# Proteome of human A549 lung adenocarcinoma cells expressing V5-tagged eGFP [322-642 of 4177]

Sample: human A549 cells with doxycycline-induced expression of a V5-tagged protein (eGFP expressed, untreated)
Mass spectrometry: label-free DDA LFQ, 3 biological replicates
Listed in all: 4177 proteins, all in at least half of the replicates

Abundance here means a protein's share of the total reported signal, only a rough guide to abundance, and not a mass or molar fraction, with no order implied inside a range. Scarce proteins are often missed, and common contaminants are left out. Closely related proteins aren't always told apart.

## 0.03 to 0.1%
AARS1 [P49588]; ACADVL [P49748]; ACO2 [Q99798]; ACOX3 [O15254]; ACSL3 [O95573]; ACTR2 [P61160]; AHSA1 [O95433]; AIFM1 [O95831]; AIMP2 [Q13155]; AK2 [P54819]; AK4 [P27144]; ALDH2 [P05091]; ALDH3A1 [P30838]; ALDH3A2 [P51648]; ANP32A [P39687]; ANP32B [Q92688]; ANXA5 [P08758]; APEX1 [P27695]; APMAP [Q9HDC9]; ARL6IP1 [Q15041]; ARL6IP5 [O75915]; ARPC1B [O15143]; ARPC4 [P59998].
ASPH [Q12797]; ATIC [P31939]; ATL3 [Q6DD88]; ATP2A2 [P16615]; ATP5F1C [P36542]; ATP5MG [O75964]; ATP5PF [P18859]; ATP5PO [P48047]; B2M [P61769]; BCAP31 [P51572]; BCLAF1 [Q9NYF8]; BOLA2 [Q9H3K6]; CAND1 [Q86VP6]; CAP1 [Q01518]; CAPZA1 [P52907]; CAPZB [P47756]; CAST [P20810]; CAT [P04040]; CAV1 [Q03135]; CBR1 [P16152]; CBX3 [Q13185]; CCT5 [P48643]; CD63 [P08962].
CDC42 [P60953]; CERS2 [Q96G23]; CHORDC1 [Q9UHD1]; CKAP4 [Q07065]; CLIC1 [O00299]; CLPTM1 [O96005]; CORO1C [Q9ULV4]; COX6B1 [P14854]; CRIP1 [P50238]; CSNK2A1/CSNK2A3 [P68400]; CSTB [P04080]; CYC1 [P08574]; DARS1 [P14868]; DARS2 [Q6PI48]; DAZAP1 [Q96EP5]; DBI [P07108]; DDOST [P39656]; DDX1 [Q92499]; DDX17 [Q92841]; DDX21 [Q9NR30]; DDX39B [Q13838]; DDX3X [O00571]; DIABLO [Q9NR28].
DLD [P09622]; DLST [P36957]; DNAJA1 [P31689]; DPY30 [Q9C005]; DSTN [P60981]; DUT [P33316]; DYNC1H1 [Q14204]; DYNLL2 [Q96FJ2]; ECH1 [Q13011]; ECHS1 [P30084]; EDF1 [O60869]; EEF1B2 [P24534]; EFTUD2 [Q15029]; EIF1/EIF1B [P41567]; EIF1AY [O14602]; EIF2S3/EIF2S3B [P41091]; EIF3A [Q14152]; EIF3G [O75821]; EIF3H [O15372]; EIF3I [Q13347]; EIF3M [Q7L2H7]; EIF4B [P23588]; EIF4G1 [Q04637].
EIF6 [P56537]; ELAVL1 [Q15717]; ELOC [Q15369]; EMD [P50402]; EPRS1 [P07814]; ERH [P84090]; ETFB [P38117]; EZR [P15311]; FABP5 [Q01469]; FADS2 [O95864]; FAF2 [Q96CS3]; FARSA [Q9Y285]; FH [P07954]; FKBP1A [P62942]; FKBP3 [Q00688]; FKBP4 [Q02790]; FMC1/LUC7L2 [Q96HJ9]; FUBP1 [Q96AE4]; G3BP2 [Q9UN86]; GDI2 [P50395]; GLG1 [Q92896]; GLS [O94925]; GRHPR [Q9UBQ7].
GRPEL1 [Q9HAV7]; GSPT1 [P15170]; H1-10 [Q92522]; H2AX/H2AC1 [P16104]; HACD3 [Q9P035]; HDGF [P51858]; HIBADH [P31937]; HINT2 [Q9BX68]; HMGB2 [P26583]; HMOX1 [P09601]; HNRNPDL [O14979]; HNRNPH3 [P31942]; HNRNPR [O43390]; HNRNPUL1 [Q9BUJ2]; HSD17B10 [Q99714]; HSD17B4 [P51659]; HSPH1 [Q92598]; HUWE1 [Q7Z6Z7]; IARS2 [Q9NSE4]; IDH3A [P50213]; IDH3B [O43837]; IGF2BP1 [Q9NZI8]; ILF2 [Q12905].
IMPDH2 [P12268]; IPO4 [Q8TEX9]; IPO7 [O95373]; IQGAP1 [P46940]; ITCH [Q96J02]; JPT1 [Q9UK76]; JUP [P14923]; KARS1 [Q15046]; KHSRP [Q92945]; KPNA4 [O00629]; LACTB2 [Q53H82]; LGMN [Q99538]; LIN7A [O14910]; LMAN1 [P49257]; LMNB1 [P20700]; MANF [P55145]; MAP1B [P46821]; MAPRE1 [Q15691]; MARCKS [P29966]; MAT2A [P31153]; MCM2 [P49736]; MESD [Q14696]; MISP [Q8IVT2].
MRPL12 [P52815]; MTHFD1 [P11586]; MYBBP1A [Q9BQG0]; MYOF [Q9NZM1]; NACA [Q13765]; NAP1L1 [P55209]; NARS1 [O43776]; NDUFA6 [P56556]; NDUFA8 [P51970]; NDUFAB1 [O14561]; NDUFS1 [P28331]; NDUFS2 [O75306]; NDUFS6 [O75380]; NDUFV1 [P49821]; NIPSNAP1 [Q9BPW8]; NOLC1 [Q14978]; NOP2 [P46087]; NOP56 [O00567]; NUDC [Q9Y266]; OAT [P04181]; PA2G4 [Q9UQ80]; PARP1 [P09874]; PCBD1 [P61457].
PCNA [P12004]; PDCD5 [O14737]; PDHA1 [P08559]; PDLIM1 [O00151]; PDLIM5 [Q96HC4]; PGRMC1 [O00264]; PIR [O00625]; PNN [Q9H307]; PPIF [P30405]; PPP1CA [P62136]; PPP2R1A [P30153]; PRDX5 [P30044]; PRDX6 [P30041]; PRKCSH [P14314]; PRKDC [P78527]; PRPS1 [P60891]; PSIP1 [O75475]; PSMA3 [P25788]; PSMA6 [P60900]; PSMA7 [O14818]; PSMB1 [P20618]; PSMB5 [P28074]; PSMD11 [O00231].
PSMD2 [Q13200]; PSMD7 [P51665]; PSME1 [Q06323]; PTMS [P20962]; PUF60 [Q9UHX1]; RAB11B [Q15907]; RAB1A [P62820]; RAB1B/RAB1C [Q9H0U4]; RAB5C [P51148]; RAC1 [P63000]; RALY [Q9UKM9]; RANBP1 [P43487]; RBBP4 [Q09028]; RBM14 [Q96PK6]; RBM3 [P98179]; RCN1 [Q15293]; RDX [P35241]; REEP5 [Q00765]; RHOA [P61586]; RPL14 [P50914]; RPL18 [Q07020]; RPL22 [P35268]; RPL23 [P62829].
RPL24 [P83731]; RPL28 [P46779]; RPL30 [P62888]; RPL32 [P62910]; RPL34 [P49207]; RPL35A [P18077]; RPL36AL [Q969Q0]; RPL9 [P32969]; RPN2 [P04844]; RPS21 [P63220]; RPS25 [P62851]; RPS27L [Q71UM5]; RPS9 [P46781]; RRBP1 [Q9P2E9]; RSL1D1 [O76021]; RTN3 [O95197]; RUVBL1 [Q9Y265]; RUVBL2 [Q9Y230]; SAFB [Q15424]; SCD [O00767]; SDHA [P31040]; SDHB [P21912]; SEC61B [P60468].
SEPTIN9 [Q9UHD8]; SERPINH1 [P50454]; SF1 [Q15637]; SF3B1 [O75533]; SF3B3 [Q15393]; SFXN1 [Q9H9B4]; SKP1 [P63208]; SLC1A5 [Q15758]; SLC25A1 [P53007]; SLC35F6 [Q8N357]; SMC3 [Q9UQE7]; SNRNP200 [O75643]; SNRNP70 [P08621]; SNRPA [P09012]; SNRPD1 [P62314]; SNRPD2 [P62316]; SNRPF [P62306]; SNRPG/SNRPGP15 [P62308]; SNU13 [P55769]; SNX3 [O60493]; SOD2 [P04179]; SQSTM1 [Q13501]; SRRM2 [Q9UQ35].
SRSF4 [Q08170]; SSB [P05455]; SSR4 [P51571]; SSRP1 [Q08945]; STMN1 [P16949]; STOML2 [Q9UJZ1]; STRAP [Q9Y3F4]; STX4 [Q12846]; SUCLG1 [P53597]; SYNCRIP [O60506]; TBCB [Q99426]; TGM2 [P21980]; THRAP3 [Q9Y2W1]; TIMM50 [Q3ZCQ8]; TM4SF20 [Q53R12]; TMCO1 [Q9UM00]; TMED10 [P49755]; TMED2 [Q15363]; TMEM205 [Q6UW68]; TMEM245 [Q9H330]; TMEM97 [Q5BJF2]; TMOD3 [Q9NYL9]; TMPO [P42166].
TOMM40 [O96008]; TOMM70 [O94826]; TOP2A [P11388]; TPM1 [P09493]; TPM4 [P67936]; TRA2B [P62995]; TUBA1C [Q9BQE3]; TUBB3 [Q13509]; TXNDC5 [Q8NBS9]; TXNRD1 [Q16881]; U2AF2 [P26368]; UBA1 [P22314]; UBE2N/UBE2NL [P61088]; UGP2 [Q16851]; UQCR10 [Q9UDW1]; UQCRFS1/UQCRFS1P1 [P47985]; VAPB [O95292]; VCL [P18206]; VPS35 [Q96QK1]; WDR1 [O75083]; XRN2 [Q9H0D6]; YWHAG [P61981].